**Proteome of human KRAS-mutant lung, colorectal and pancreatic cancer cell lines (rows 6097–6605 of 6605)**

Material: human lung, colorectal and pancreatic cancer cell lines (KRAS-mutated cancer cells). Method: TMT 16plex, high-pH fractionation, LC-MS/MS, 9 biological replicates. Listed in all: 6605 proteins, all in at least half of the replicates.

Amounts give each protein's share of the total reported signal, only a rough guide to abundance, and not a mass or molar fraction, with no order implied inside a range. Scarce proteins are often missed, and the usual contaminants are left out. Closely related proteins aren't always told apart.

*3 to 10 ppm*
ABCC5; ABCD4; ABL2; ACAD10; ACOT2; ADAP1; ADAT2; ADD2; ADGRL2; AMFR; AMMECR1; AMOTL1; ANKRD16; ANKRD44; AP5B1; APC; ARF3; ARFRP1; ARHGAP22.
ASB3; ASRGL1; B4GAT1; BAD; BCL2L15; BDH2; BLK; BMP1; BMPR2; C1GALT1C1; C2CD2L; C2CD5; CA12; CA8; CAMLG; CASP10; CCDC117; CCDC71L; CCPG1.
CD58; CD82; CD99; CDA; CDC37L1; CDC42EP2; CEBPB; CEP76; CEP97; CFAP97; CISD3; CKAP2L; CLGN; CLK1; CLSTN1; CNBP; CNOT8; CNST; COL17A1.
COL18A1; CRIM1; CROCC; CTAGE1; CYBA; DDX3Y; DENND1A; DERPC; DNAJB5; EAPP; EIF2AK3; EMILIN1; (Bos taurus) hypothetical protein (ENSEMBL:ENSBTAP00000025008); EVA1B; FABP4; FAM133B; FBXO3; FCHSD2; FIGNL1.
FLNB; FOXA1; FZD6; GALNT4; GATAD1; GDE1; GGA3; GLRX2; GMFG; GMPR; GNAO1; GNG2; GNG4; GON4L; GPATCH11; HAUS8; HEATR6; HJURP; HLA-B.
HNRNPCL1; ICE1; INIP; INTS8; IRS1; ITGB3; JUN; KAT2A; KCTD21; KDM5A; KITLG; KLHDC2; LAMB3; LATS1; LIMCH1; LIMK1; LIX1L; LPIN2; LRP10.
LRRC7; LXN; LYPLAL1; MAFG; MAN2A2; MAN2B2; MAPDA; MAST2; MAU2; MAZ; MBNL2; MED19; MELK; MEX3D; MMADHC; MME; MRPL18; MRPL32; MRTFA.
MSRB2; MSRB3; MT2A; MTSS2; MX1; MYADM; MYO9A; NAB2; NCBP2AS2; NDUFA3; NDUFV3; NEFM; NEGR1; NKIRAS1; NOTCH3; NT5C3B; NUDT15; NUDT4; OAS2.
ORMDL1; ORMDL2; OSBPL1A; PDK3; PDZD8; PGK2; PHF1; PHF2; PHLDA1; PIK3R2; PIP5K1C; PITPNM1; PLCD1; PLEKHA7; PLEKHF1; PNMA2; POMK; PRAME; PRKCSH.
PRKCZ; PRNP; PTDSS1; PTGIS; PTP4A1; PTPRG; PUM1; R3HCC1L; RABAC1; RAP2C; RAVER2; RCCD1; RECQL4; RELB; REPIN1; RGS20; RHOBTB3; RIOK3; RNASEH1.
RND3; RNF13; RNF169; RTN3; RUFY2; SASH1; SASS6; SCRIB; SEMA4B; SEPHS2; SERINC3; SEZ6L2; SGPP1; SIRPA; SIX4; SLC17A5; SLC1A4; SLC23A2; SLC25A29.
SLC25A4; SLC26A2; SLC30A5; SLC38A2; SLC7A6OS; SLFN11; SMAD2; SPTB; SPTBN4; SRSF8; ST3GAL4; STX2; SULT1A4; SYDE1; TAF8; TCEAL1; TCEAL2; TFDP1; THBD.
TJP3; TMCO3; TMEM259; TMEM41B; TNFRSF10D; TPRG1L; TRAPPC13; TRAPPC9; TRIM68; TSPAN14; TSPAN4; TSPAN9; TTC21B; TTC33; TTC38; TUBG2; TWNK; TXNIP; UBA7.
UBE2D1; UBE2E1; UBE2E2; UBE3B; UBIAD1; UBXN2A; UNC119; UNC93B1; USP12; VSNL1; WDR13; WDR81; YAE1; ZDHHC17; ZFP91; ZFYVE26; ZHX2; ZHX3; ZNF512.
ZNF512B.

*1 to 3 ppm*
ABAT; ABHD17C; AGMAT; AJUBA; ALDH1L1; ALDH3B1; ALG12; ANK1; ANTXR1; AP1S2; AP1S3; APBB1; APH1A; ATP11B; ATXN2L; BCL7C; BOLA1; BORCS7; BPGM; BUB1; CADM1; CAMSAP3; CARNMT1; CAST; CASTOR1; CBR4; CBX6; CCP110.
CCT7; CD99L2; CDAN1; CDC25B; CDC42SE1; CDC45; CDH5; CDKN1A; CELF2; CENPP; CERCAM; CETN3; CHML; CLDN11; COA1; COL2A1; COQ7; COX16; CPM; CRACR2A; CRIP1; CSNK1G2; CYBRD1; CYLD; DDX11; DDX11L8; DEF6; DENND6A.
DMD; DPH7; ECM1; EDRF1; EHD3; EHF; EPB41L3; EPS15L1; EPS8L1; EXO1; FAAP100; FAM120C; FAM168A; FAM219A; FBP2; FGFR1OP2; FHL3; FOXJ2; GIMAP4; GLMP; GLUD2; GPATCH2; GPC6; GPX2; H2BC26; H3-7; HCFC2; HERC5.
HIRIP3; HMGCS2; HSP90B2P; IBTK; IFT52; IQCJ-SCHIP1; IREB2; IVL; JAGN1; JUP; KANK1; KCTD18; KLHL11; KYAT1; LARP6; LCN2; LGALS9; LRP8; MAGEA1; MAN1A1; MAP1LC3A; MAP3K6; MAPKAPK5; MARK3; MED13L; METTL14; METTL15; MITD1.
MLST8; MOXD1; MPP2; MRPS18C; MTFMT; MTMR3; MYH13; MYO5C; NAPB; NCOA3; NCS1; NEK6; NFIX; NKAP; NUDT14; OBI1; OGFOD2; ORC6; ORMDL3; PABPC1L; PAK6; PAM; PBX1; PBX2; PDE4D; PDE6D; PHF20; PHF23.
PHYHIPL; PIK3CD; PIP4P1; PIP4P2; PKD2; PLEKHM1; PLPP3; PLSCR3; POLR3K; POTEF; PPM1H; PRKAA2; PTK2B; PTK6; RAB30; RAB4B; RAC3; RAP1GAP2; RBSN; RC3H1; RCOR3; REEP2; RGS19; RMI1; RNF166; RTEL1; RXRA; S100A3.
SCIN; SENP6; SIK3; SIKE1; SIPA1; SLC14A1; SLC27A1; SLC2A6; SLC35B1; SNX29; ST3GAL1; STRADA; SUOX; SYNE3; TBC1D1; TBCK; TBL1X; TDP1; TFAP2B; TFE3; TFPI2; TGIF1; TMEM237; TMUB2; TNFRSF12A; TOP3A; TOP3B; TP63.
TRAM2; TREX1; TRIM22; TSPYL5; TSR3; TUBB8; UBL3; UQCC3; VANGL1; VCAM1; WASHC2C; WDR24; YEATS2; ZFAND5; ZFAND6; ZMIZ1; ZNF106; ZNF507; ZNF687; ZNF888; ZNRF2.

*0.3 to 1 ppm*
ABL1; ARMCX2; ATP2B2; CGB3; CGREF1; CRPPA; DPP4; FCHSD1; GCHFR; GPSM3; GRK5; GSTM2; HCLS1; IL1A; LBH; LCK; MAFK; OSBPL5; OSMR; RBMS3; RPS4Y2; SUFU; TMOD1; TMOD2.
TOX2.